**PF3D7_0715200 Uncharacterized protein, Plasmodium falciparum [Q8IBU8]**

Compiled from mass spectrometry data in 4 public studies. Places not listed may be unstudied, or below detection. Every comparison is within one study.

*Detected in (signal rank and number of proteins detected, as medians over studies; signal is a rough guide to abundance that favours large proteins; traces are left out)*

- gametocytes [no. 1900 of 4300 (1 study)]
- cultured cells [no. 2300 of 3900 (2 studies, 2200 to 2400)]

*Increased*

- GID2 knockout vs wild type [Plasmodium falciparum parasites in cultured human red blood cells, whole cell lysate]: 1.6-fold (n=5)

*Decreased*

- GD1 knockout vs wild type, day 3 [Plasmodium falciparum gametocytes in cultured human red blood cells]: 1.8-fold (n=5)
- GD1 knockout vs wild type, day 5 [Plasmodium falciparum gametocytes in cultured human red blood cells]: 1.9-fold (n=5)

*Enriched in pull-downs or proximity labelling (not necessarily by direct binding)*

- rapalog-induced miniTurbo recruitment to PfVAP vs no rapalog [streptavidin pull-downs from Plasmodium falciparum 3D7 blood-stage parasites expressing 2xFKBP-PfVAP and FRB-miniTurbo]: 5.6-fold (n=3)
- PfAP2-P-3HA pull-down vs control pull-down [anti-HA immunoprecipitates from Plasmodium falciparum DiCre clone II3 parasites in human erythrocytes at 16 h post-invasion]: quantified only in PfAP2-P-3HA IP (n=3)